== MUSTN1 (Musculoskeletal embryonic nuclear protein 1), Homo sapiens ==

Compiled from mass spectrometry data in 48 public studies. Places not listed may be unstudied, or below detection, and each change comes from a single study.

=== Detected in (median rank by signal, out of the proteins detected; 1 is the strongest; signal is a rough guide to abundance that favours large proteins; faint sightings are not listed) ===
- left atrium	rank 550 of 5300 (1 study)
- skeletal muscle interstitial fluid	rank 170 of 380 (1 study)
- skeletal muscle	rank 530 of 2100 (16 studies, middle half 420 to 770)
- intracranial artery	rank 260 of 420 (1 study)
- right atrium	rank 1000 of 5200 (2 studies, 540 to 1500)
- skeletal muscle fibers	rank 710 of 2400 (5 studies, 490 to 940)
- type 1 skeletal muscle fibers	rank 690 of 1900 (1 study)
- muscle-tendon tissue	rank 920 of 3000 (1 study)
- soleus muscle	rank 1300 of 4700 (2 studies, 440 to 2200)
- fibroblastic foci	rank 1100 of 2700 (1 study)
- type 2 skeletal muscle fibers	rank 1000 of 1900 (1 study)
- femoral artery	rank 1500 of 3600 (1 study)
- left ventricle	rank 1900 of 5600 (4 studies, 1600 to 3100)
- carotid artery	rank 1300 of 2200 (1 study)
- melanoma tumor	rank 1600 of 2700 (1 study)
- melanoma	rank 2200 of 4800 (1 study)
- oral squamous cell carcinoma	rank 2200 of 4600 (1 study)
- motor cortex	rank 2100 of 3000 (1 study)
- occipital artery	rank 2600 of 4200 (1 study)
- aortic valve	rank 2500 of 3800 (1 study)
- thoracic aorta	rank 4800 of 6800 (1 study)
- head and neck squamous cell carcinoma tumor	rank 6000 of 9200 (1 study)

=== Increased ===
- induced hepatocytes vs iPSCs, both control [induced hepatocytes differentiated from human iPSCs in culture vs human induced pluripotent stem cells]: quantified only in iHep control (n=5)
- day 3 of neuronal differentiation vs undifferentiated iPSCs [human KOLF2.1J iPSCs differentiated into neurons in culture]: quantified only in day 3 (n=5)
- day 4 of differentiation vs day 0 iPSCs [human Ff-I01 iPSCs differentiated into hepatocyte-like cells in 2D culture]: 2.3-fold (n=2)
- day 7 of differentiation vs day 0 iPSCs [human Ff-I01 iPSCs differentiated into hepatocyte-like cells in 2D culture]: 2.6-fold (n=3)
- day 9 of differentiation vs day 0 iPSCs [human Ff-I01 iPSCs differentiated into hepatocyte-like cells in 2D culture]: 8.7-fold (n=3)
- day 11 of differentiation vs day 0 iPSCs [human Ff-I01 iPSCs differentiated into hepatocyte-like cells in 2D culture]: 43-fold (n=3); this study has 3 more such comparisons
- IGF1 supplementation vs none, day 8 of differentiation [primary human myotubes differentiated in culture from skeletal muscle myoblasts in serum-free medium]: 4.2-fold (n=4)
- IGF1 supplementation vs none, day 9 of differentiation [primary human myotubes differentiated in culture from skeletal muscle myoblasts in serum-free medium]: 2.7-fold (n=4)
- IGF1 supplementation vs none, day 10 of differentiation [primary human myotubes differentiated in culture from skeletal muscle myoblasts in serum-free medium]: 6-fold (n=4)
- day 10 vs day 1 of differentiation, with IGF1 [primary human myotubes differentiated in culture from skeletal muscle myoblasts in serum-free medium]: quantified only in +IGF1 day 10 (n=4)
- long-term endurance training vs untrained, in men [vastus lateralis skeletal muscle of adult men]: 1.5-fold (n=9)
- after vs before 4 weeks of resistance training [pooled Type I muscle fibres from vastus lateralis of young men in the resistance training group]: 2-fold (n=10)
- after vs before 4 weeks of resistance training [pooled Type II muscle fibres from vastus lateralis of young men in the resistance training group]: 2.2-fold (n=9)

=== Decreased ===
- HNF4A DNA-binding domain deletion vs wild type, at day 9 [hepatic progenitor cells (day 9 of differentiation) derived from human embryonic stem cells]: quantified only in Day 9 WT (n=4)

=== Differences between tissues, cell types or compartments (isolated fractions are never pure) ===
- type II vs type I fibers, before training [Homo sapiens skeletal muscle]: 1.9-fold higher (n=12)
- type II vs type I fibers, before training [Homo sapiens skeletal muscle]: 1.6-fold higher (n=12)
- type 2 vs type 1 fibres, before training [Homo sapiens]: 2.3-fold lower (n=4)